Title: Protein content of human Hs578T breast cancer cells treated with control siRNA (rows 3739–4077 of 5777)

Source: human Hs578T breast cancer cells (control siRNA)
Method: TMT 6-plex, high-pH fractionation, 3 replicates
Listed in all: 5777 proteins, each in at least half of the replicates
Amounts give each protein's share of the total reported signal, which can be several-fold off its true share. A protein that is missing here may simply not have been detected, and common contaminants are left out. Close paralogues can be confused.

UFM1 Ubiquitin-fold modifier 1  27 ppm
PPIL2 RING-type E3 ubiquitin-protein ligase PPIL2  27 ppm
PPIL3 Peptidyl-prolyl cis-trans isomerase  27 ppm
OBSL1 Obscurin-like protein 1  26 ppm
DHFR Dihydrofolate reductase  26 ppm
MACO1 Macoilin  26 ppm
RIOK1 Serine/threonine-protein kinase RIO1  26 ppm
POLRMT DNA-directed RNA polymerase, mitochondrial  26 ppm
IER3IP1 Immediate early response 3-interacting protein 1  26 ppm
TOM1L2 TOM1-like protein 2  26 ppm
MED12 Mediator of RNA polymerase II transcription subunit 12  26 ppm
TUBGCP3 Gamma-tubulin complex component 3  26 ppm
MINPP1 Multiple inositol polyphosphate phosphatase 1  26 ppm
PPP1R21 Protein phosphatase 1 regulatory subunit 21  26 ppm
NHLRC2 NHL repeat-containing protein 2  26 ppm
MED16 Mediator of RNA polymerase II transcription subunit 16  26 ppm
MMP2 72 kDa type IV collagenase  26 ppm
CD248 Endosialin  26 ppm
MRPS16 Small ribosomal subunit protein bS16m  26 ppm
INTS7 Integrator complex subunit 7  26 ppm
LUC7L Putative RNA-binding protein Luc7-like 1  26 ppm
HMBS Porphobilinogen deaminase  26 ppm
GTPBP10 GTP-binding protein 10  26 ppm
WASL Actin nucleation-promoting factor WASL  26 ppm
SYNPO Synaptopodin  26 ppm
ZEB1 Zinc finger E-box-binding homeobox 1  26 ppm
QTRT1 Queuine tRNA-ribosyltransferase catalytic subunit 1  26 ppm
DHX57 Putative ATP-dependent RNA helicase DHX57  26 ppm
SLC9A1 Sodium/hydrogen exchanger 1  26 ppm
SPIN1 Spindlin-1  26 ppm
VPS33B Vacuolar protein sorting-associated protein 33B  26 ppm
C2orf43 UPF0554 protein C2orf43  26 ppm
CDC27 Cell division cycle protein 27 homolog  26 ppm
FOCAD Focadhesin  26 ppm
AVEN Cell death regulator Aven  26 ppm
RAB27B Ras-related protein Rab-27B  26 ppm
ASPSCR1 Tether containing UBX domain for GLUT4  26 ppm
INTS12 Integrator complex subunit 12  26 ppm
PARD3 Partitioning defective 3 homolog  26 ppm
EGLN1 Egl nine homolog 1  26 ppm
MORC2 ATPase MORC2  26 ppm
TMEM205 Transmembrane protein 205  26 ppm
TBCE Tubulin-specific chaperone E  26 ppm
APPL2 DCC-interacting protein 13-beta  26 ppm
ANAPC1 Anaphase-promoting complex subunit 1  26 ppm
CTBS Di-N-acetylchitobiase  26 ppm
TRAPPC12 Trafficking protein particle complex subunit 12  26 ppm
BRD1 Bromodomain-containing protein 1  26 ppm
NT5DC1 5'-nucleotidase domain-containing protein 1  26 ppm
TMEM259 Membralin  26 ppm
COQ6 Ubiquinone biosynthesis monooxygenase COQ6, mitochondrial  26 ppm
COMMD6 COMM domain-containing protein 6  25 ppm
UPP1 Uridine phosphorylase 1  25 ppm
SLC15A4 Solute carrier family 15 member 4  25 ppm
DOCK9 Dedicator of cytokinesis protein 9  25 ppm
KRIT1 Krev interaction trapped protein 1  25 ppm
SNRPE Small nuclear ribonucleoprotein E  25 ppm
DHPS Deoxyhypusine synthase  25 ppm
ISCA1 Iron-sulfur cluster assembly 1 homolog, mitochondrial  25 ppm
EHD3 EH domain-containing protein 3  25 ppm
KIF11 Kinesin-like protein KIF11  25 ppm
DCBLD1 Discoidin, CUB and LCCL domain-containing protein 1  25 ppm
GNA12 Guanine nucleotide-binding protein subunit alpha-12  25 ppm
DIPK2A Divergent protein kinase domain 2A  25 ppm
RNF175 RING finger protein 175  25 ppm
ZNF532 Zinc finger protein 532  25 ppm
MRPS33 Small ribosomal subunit protein mS33  25 ppm
PAXX Protein PAXX  25 ppm
PSMD10 26S proteasome non-ATPase regulatory subunit 10  25 ppm
TAOK2 Serine/threonine-protein kinase TAO2  25 ppm
DEGS1 Sphingolipid delta(4)-desaturase DES1  25 ppm
TANC1 Protein TANC1  25 ppm
NSMCE1 Non-structural maintenance of chromosomes element 1 homolog  25 ppm
GALE UDP-glucose 4-epimerase  25 ppm
PRORP Mitochondrial ribonuclease P catalytic subunit  25 ppm
TIMM29 Mitochondrial import inner membrane translocase subunit Tim29  25 ppm
HMG20A High mobility group protein 20A  25 ppm
FRYL Protein furry homolog-like  25 ppm
NOM1 Nucleolar MIF4G domain-containing protein 1  25 ppm
ZNF346 Zinc finger protein 346  25 ppm
SRGAP2 SLIT-ROBO Rho GTPase-activating protein 2  25 ppm
TAF6 Transcription initiation factor TFIID subunit 6  25 ppm
UCHL3 Ubiquitin carboxyl-terminal hydrolase isozyme L3  25 ppm
FTO Alpha-ketoglutarate-dependent dioxygenase FTO  25 ppm
EHHADH Peroxisomal bifunctional enzyme  25 ppm
ISCU Iron-sulfur cluster assembly enzyme ISCU  25 ppm
CPXM2 Inactive carboxypeptidase-like protein X2  25 ppm
GDAP2 Ganglioside-induced differentiation-associated protein 2  25 ppm
FAM234A Protein FAM234A  25 ppm
ARFRP1 ADP-ribosylation factor-related protein 1  25 ppm
MKRN2 E3 ubiquitin-protein ligase makorin-2  25 ppm
EZH2 Histone-lysine N-methyltransferase EZH2  25 ppm
TMEM209 Transmembrane protein 209  25 ppm
PRPS1 Ribose-phosphate pyrophosphokinase 1  25 ppm
HLCS Biotin--protein ligase  25 ppm
IDI1 Isopentenyl-diphosphate Delta-isomerase 1  25 ppm
MRPL18 Large ribosomal subunit protein uL18m  25 ppm
NSD3 Histone-lysine N-methyltransferase NSD3  25 ppm
NUBPL Iron-sulfur cluster transfer protein NUBPL  25 ppm
TRIM33 E3 ubiquitin-protein ligase TRIM33  25 ppm
TAOK1 Serine/threonine-protein kinase TAO1  24 ppm
NEK9 Serine/threonine-protein kinase Nek9  24 ppm
SIDT2 SID1 transmembrane family member 2  24 ppm
NIT1 Deaminated glutathione amidase  24 ppm
TRMT112 Multifunctional methyltransferase subunit TRM112-like protein  24 ppm
IFI35 Interferon-induced 35 kDa protein  24 ppm
RFX1 MHC class II regulatory factor RFX1  24 ppm
LAMTOR2 Ragulator complex protein LAMTOR2  24 ppm
ANTXR1 Anthrax toxin receptor 1  24 ppm
OXR1 Oxidation resistance protein 1  24 ppm
ADCY9 Adenylate cyclase type 9  24 ppm
RPS6KA4 Ribosomal protein S6 kinase alpha-4  24 ppm
BRK1 Protein BRICK1  24 ppm
SYNJ1 Synaptojanin-1  24 ppm
ATAD2 ATPase family AAA domain-containing protein 2  24 ppm
ACTR10 Actin-related protein 10  24 ppm
CIC Protein capicua homolog  24 ppm
NF1 Neurofibromin  24 ppm
PIK3R4 Phosphoinositide 3-kinase regulatory subunit 4  24 ppm
MYH7B Myosin-7B  24 ppm
NSD2 Histone-lysine N-methyltransferase NSD2  24 ppm
TFB1M Dimethyladenosine transferase 1, mitochondrial  24 ppm
TAF2 Transcription initiation factor TFIID subunit 2  24 ppm
RPA3 Replication protein A 14 kDa subunit  24 ppm
PLEKHF2 Pleckstrin homology domain-containing family F member 2  24 ppm
NIF3L1 NIF3-like protein 1  24 ppm
ASAP1 Arf-GAP with SH3 domain, ANK repeat and PH domain-containing protein 1  24 ppm
C6orf47 Uncharacterized protein C6orf47  24 ppm
TMUB1 Transmembrane and ubiquitin-like domain-containing protein 1  24 ppm
MYO19 Unconventional myosin-XIX  24 ppm
GFPT2 Glutamine--fructose-6-phosphate aminotransferase [isomerizing] 2  24 ppm
NDUFS7 NADH dehydrogenase [ubiquinone] iron-sulfur protein 7, mitochondrial  24 ppm
MAN2B1 Lysosomal alpha-mannosidase  24 ppm
HPRT1 Hypoxanthine-guanine phosphoribosyltransferase  24 ppm
MYH11 Myosin heavy chain 11 smooth muscle isoform  24 ppm
LETMD1 LETM1 domain-containing protein 1  24 ppm
CERS2 Ceramide synthase 2  24 ppm
ENTPD6 Ectonucleoside triphosphate diphosphohydrolase 6  24 ppm
HAUS3 HAUS augmin-like complex subunit 3  24 ppm
FKBP15 FK506-binding protein 15  24 ppm
WDR70 WD repeat-containing protein 70  24 ppm
LEO1 RNA polymerase-associated protein LEO1  24 ppm
LDLRAP1 Low density lipoprotein receptor adapter protein 1  24 ppm
YAP1 Transcriptional coactivator YAP1  24 ppm
MTR Methionine synthase  24 ppm
UBL4A Ubiquitin-like protein 4A  24 ppm
STK38 Serine/threonine-protein kinase 38  24 ppm
PIK3R2 Phosphatidylinositol 3-kinase regulatory subunit beta  24 ppm
CPPED1 Serine/threonine-protein phosphatase CPPED1  24 ppm
ZFYVE21 Zinc finger FYVE domain-containing protein 21  24 ppm
RIN1 Ras and Rab interactor 1  24 ppm
GLE1 mRNA export factor GLE1  24 ppm
SLC39A10 Zinc transporter ZIP10  24 ppm
MTFR1 Mitochondrial fission regulator 1  24 ppm
USP34 Ubiquitin carboxyl-terminal hydrolase 34  24 ppm
KCT2 Keratinocyte-associated transmembrane protein 2  24 ppm
SLC27A1 Long-chain fatty acid transport protein 1  24 ppm
RNGTT mRNA-capping enzyme  23 ppm
ABT1 Activator of basal transcription 1  23 ppm
SEPHS1 Selenide, water dikinase 1  23 ppm
B4GALT7 Beta-1,4-galactosyltransferase 7  23 ppm
HSBP1 Heat shock factor-binding protein 1  23 ppm
CDC40 Pre-mRNA-processing factor 17  23 ppm
CDKN2AIPNL CDKN2AIP N-terminal-like protein  23 ppm
STC2 Stanniocalcin-2  23 ppm
DDX31 ATP-dependent DNA helicase DDX31  23 ppm
SLC30A5 Proton-coupled zinc antiporter SLC30A5  23 ppm
USP33 Ubiquitin carboxyl-terminal hydrolase 33  23 ppm
DDX55 ATP-dependent RNA helicase DDX55  23 ppm
LHFPL2 LHFPL tetraspan subfamily member 2 protein  23 ppm
VPS33A Vacuolar protein sorting-associated protein 33A  23 ppm
ZNF579 Zinc finger protein 579  23 ppm
CERT1 Ceramide transfer protein  23 ppm
GK Glycerol kinase  23 ppm
POLR3A DNA-directed RNA polymerase III subunit RPC1  23 ppm
DAK Bifunctional ATP-dependent dihydroxyacetone kinase/FAD-AMP lyase (cyclizing)  23 ppm
ABCD1 ATP-binding cassette sub-family D member 1  23 ppm
KIF13B Kinesin-like protein KIF13B  23 ppm
ANAPC7 Anaphase-promoting complex subunit 7  23 ppm
TEFM Transcription elongation factor, mitochondrial  23 ppm
MSRA Mitochondrial peptide methionine sulfoxide reductase  23 ppm
PPP4R3A Serine/threonine-protein phosphatase 4 regulatory subunit 3A  23 ppm
KDM4B Lysine-specific demethylase 4B  23 ppm
SARAF Store-operated calcium entry-associated regulatory factor  23 ppm
MAPK14 Mitogen-activated protein kinase 14  23 ppm
SYF2 Pre-mRNA-splicing factor SYF2  23 ppm
VPS25 Vacuolar protein-sorting-associated protein 25  23 ppm
MANBA Beta-mannosidase  23 ppm
SHKBP1 SH3KBP1-binding protein 1  23 ppm
MYD88 Myeloid differentiation primary response protein MyD88  23 ppm
GMDS GDP-mannose 4,6 dehydratase  23 ppm
SIPA1 Signal-induced proliferation-associated protein 1  23 ppm
MTO1 5-taurinomethyluridine-[tRNA] synthase subunit MTO1, mitochondrial  23 ppm
HEBP2 Heme-binding protein 2  23 ppm
GLIPR1 Glioma pathogenesis-related protein 1  23 ppm
CHCHD1 Small ribosomal subunit protein mS37  23 ppm
CCDC88A Girdin  23 ppm
EIF1 Eukaryotic translation initiation factor 1  23 ppm
PTGR3 Prostaglandin reductase 3  23 ppm
TRMT5 tRNA (guanine(37)-N(1))-methyltransferase  23 ppm
PPP6R3 Serine/threonine-protein phosphatase 6 regulatory subunit 3  23 ppm
HAUS6 HAUS augmin-like complex subunit 6  23 ppm
PSMB9 Proteasome subunit beta type-9  23 ppm
XRCC4 DNA repair protein XRCC4  23 ppm
CTPS2 CTP synthase 2  23 ppm
TACC3 Transforming acidic coiled-coil-containing protein 3  23 ppm
SDSL Serine dehydratase-like  23 ppm
DNMBP Dynamin-binding protein  23 ppm
NEU1 Sialidase-1  23 ppm
AAMDC Mth938 domain-containing protein  23 ppm
MTERF3 Transcription termination factor 3, mitochondrial  23 ppm
PPCS Phosphopantothenate--cysteine ligase  23 ppm
MAP2K1 Dual specificity mitogen-activated protein kinase kinase 1  23 ppm
TAX1BP3 Tax1-binding protein 3  23 ppm
SCAF4 SR-related and CTD-associated factor 4  23 ppm
MTMR6 Phosphatidylinositol-3,5-bisphosphate 3-phosphatase MTMR6  23 ppm
SPTBN2 Spectrin beta chain, non-erythrocytic 2  23 ppm
HAX1 HCLS1-associated protein X-1  23 ppm
POLB DNA polymerase beta  23 ppm
BTN3A3 Butyrophilin subfamily 3 member A3  23 ppm
SRCAP Helicase SRCAP  22 ppm
DGKA Diacylglycerol kinase alpha  22 ppm
TMA7 Translation machinery-associated protein 7  22 ppm
LOXL3 Lysyl oxidase homolog 3  22 ppm
HECTD3 E3 ubiquitin-protein ligase HECTD3  22 ppm
NCK1 SH2/SH3 adapter protein NCK1  22 ppm
FASTKD5 FAST kinase domain-containing protein 5, mitochondrial  22 ppm
EPS8L2 Epidermal growth factor receptor kinase substrate 8-like protein 2  22 ppm
GRK2 Beta-adrenergic receptor kinase 1  22 ppm
CAMK4 Calcium/calmodulin-dependent protein kinase type IV  22 ppm
SMN1 Survival motor neuron protein  22 ppm
REEP3 Receptor expression-enhancing protein 3  22 ppm
YIF1A Protein YIF1A  22 ppm
RABGAP1 Rab GTPase-activating protein 1  22 ppm
SMARCD3 SWI/SNF-related matrix-associated actin-dependent regulator of chromatin subfamily D member 3  22 ppm
RFX5 DNA-binding protein RFX5  22 ppm
SPOUT1 28S rRNA (uridine-N(3))-methyltransferase  22 ppm
MOB1B MOB kinase activator 1B  22 ppm
LPIN1 Phosphatidate phosphatase LPIN1  22 ppm
MFSD1 Lysosomal dipeptide transporter MFSD1  22 ppm
PHRF1 PHD and RING finger domain-containing protein 1  22 ppm
PPP4R1 Serine/threonine-protein phosphatase 4 regulatory subunit 1  22 ppm
ACVR1 Activin receptor type-1  22 ppm
CHST14 Carbohydrate sulfotransferase 14  22 ppm
PHF20L1 PHD finger protein 20-like protein 1  22 ppm
HIRA Protein HIRA  22 ppm
DNAAF5 Dynein axonemal assembly factor 5  22 ppm
PARS2 Probable proline--tRNA ligase, mitochondrial  22 ppm
BCKDHB 2-oxoisovalerate dehydrogenase subunit beta, mitochondrial  22 ppm
ORC3 Origin recognition complex subunit 3  22 ppm
GPX7 Glutathione peroxidase 7  22 ppm
INTS11 Integrator complex subunit 11  22 ppm
AFG1L AFG1-like ATPase  22 ppm
PITPNM1 Membrane-associated phosphatidylinositol transfer protein 1  22 ppm
ZNF281 Zinc finger protein 281  22 ppm
VPS36 Vacuolar protein-sorting-associated protein 36  22 ppm
SYNJ2BP-COX16 Protein SYNJ2BP-COX16  22 ppm
THYN1 Thymocyte nuclear protein 1  22 ppm
LIG1 DNA ligase 1  22 ppm
POP4 Ribonuclease P protein subunit p29  22 ppm
DNAJB14 DnaJ homolog subfamily B member 14  22 ppm
MRPS12 Small ribosomal subunit protein uS12m  22 ppm
RNF170 E3 ubiquitin-protein ligase RNF170  22 ppm
SNX33 Sorting nexin-33  22 ppm
CCT6B T-complex protein 1 subunit zeta-2  22 ppm
SPAG7 Sperm-associated antigen 7  22 ppm
CENPV Centromere protein V  22 ppm
USP8 Ubiquitin carboxyl-terminal hydrolase 8  22 ppm
KCTD10 BTB/POZ domain-containing adapter for CUL3-mediated RhoA degradation protein 3  22 ppm
TUBGCP2 Gamma-tubulin complex component 2  22 ppm
SFSWAP Splicing factor, suppressor of white-apricot homolog  22 ppm
KDM5C Lysine-specific demethylase 5C  22 ppm
ISYNA1 Inositol-3-phosphate synthase 1  22 ppm
OTUD6B OTU domain containing 6B, isoform CRA_b  22 ppm
ATP8B1 Phospholipid-transporting ATPase IC  22 ppm
CSK Tyrosine-protein kinase CSK  22 ppm
PQBP1 Polyglutamine-binding protein 1  22 ppm
ERBB2 Receptor tyrosine-protein kinase erbB-2  22 ppm
TMEM9 Transmembrane protein 9  22 ppm
TTK Dual specificity protein kinase TTK  22 ppm
ZNRD2 Protein ZNRD2  22 ppm
SLC6A9 Sodium- and chloride-dependent glycine transporter 1  22 ppm
REPS1 RalBP1-associated Eps domain-containing protein 1  22 ppm
CIAPIN1 Anamorsin  21 ppm
RAB33B Ras-related protein Rab-33B  21 ppm
FAM20B Glycosaminoglycan xylosylkinase  21 ppm
RASA3 Ras GTPase-activating protein 3  21 ppm
RSPRY1 RING finger and SPRY domain-containing protein 1  21 ppm
MGRN1 E3 ubiquitin-protein ligase MGRN1  21 ppm
B4GALNT1 Beta-1,4 N-acetylgalactosaminyltransferase 1  21 ppm
LRRC41 Leucine-rich repeat-containing protein 41  21 ppm
RIPK2 Receptor-interacting serine/threonine-protein kinase 2  21 ppm
ANKRD11 Ankyrin repeat domain-containing protein 11  21 ppm
SPDL1 Protein Spindly  21 ppm
NEDD4 E3 ubiquitin-protein ligase NEDD4  21 ppm
CDK2 Cyclin-dependent kinase 2  21 ppm
IPO11 Importin-11  21 ppm
ADPRS ADP-ribosylhydrolase ARH3  21 ppm
VPS4A Vacuolar protein sorting-associated protein 4A  21 ppm
BCR Breakpoint cluster region protein  21 ppm
SLC43A3 Equilibrative nucleobase transporter 1  21 ppm
LENG1 Leukocyte receptor cluster member 1  21 ppm
SLC25A35 Solute carrier family 25 member 35  21 ppm
SHOC2 Leucine-rich repeat protein SHOC-2  21 ppm
DCAF7 DDB1- and CUL4-associated factor 7  21 ppm
NPR2 Atrial natriuretic peptide receptor 2  21 ppm
MCL1 Induced myeloid leukemia cell differentiation protein Mcl-1  21 ppm
SNIP1 Smad nuclear-interacting protein 1  21 ppm
APPL1 DCC-interacting protein 13-alpha  21 ppm
SLC7A1 High affinity cationic amino acid transporter 1  21 ppm
PEX16 Peroxisomal membrane protein PEX16  21 ppm
SMIM20 Small integral membrane protein 20  21 ppm
PLPP3 Phospholipid phosphatase 3  21 ppm
TRIM4 E3 ubiquitin-protein ligase TRIM4  21 ppm
PDLIM3 PDZ and LIM domain protein 3  21 ppm
CLTCL1 Clathrin heavy chain 2  21 ppm
SELT Selenoprotein T  21 ppm
ELL2 RNA polymerase II elongation factor ELL2  21 ppm
KIF3B Kinesin-like protein KIF3B  21 ppm
ARSB Arylsulfatase B  21 ppm
WASHC3 WASH complex subunit 3  21 ppm
DIXDC1 Dixin  21 ppm
SMG1 Serine/threonine-protein kinase SMG1  21 ppm
AURKA Aurora kinase A  21 ppm
JPT2 Jupiter microtubule associated homolog 2  21 ppm
METTL14 N(6)-adenosine-methyltransferase non-catalytic subunit METTL14  21 ppm
PHF2 Lysine-specific demethylase PHF2  21 ppm
HMCES Abasic site processing protein HMCES  21 ppm
MTFR1L Mitochondrial fission regulator 1-like  21 ppm
CHD1L Chromodomain-helicase-DNA-binding protein 1-like  21 ppm
KIF14 Kinesin-like protein KIF14  21 ppm
MARCHF6 E3 ubiquitin-protein ligase MARCHF6  21 ppm
LRRC15 Leucine-rich repeat-containing protein 15  21 ppm
NME3 Nucleoside diphosphate kinase 3  21 ppm
F13A1 Coagulation factor XIII A chain  21 ppm
VPS37B Vacuolar protein sorting-associated protein 37B  21 ppm
DNAJC15 DnaJ homolog subfamily C member 15  21 ppm
DHX37 Probable ATP-dependent RNA helicase DHX37  21 ppm
SEC23B Protein transport protein Sec23B  21 ppm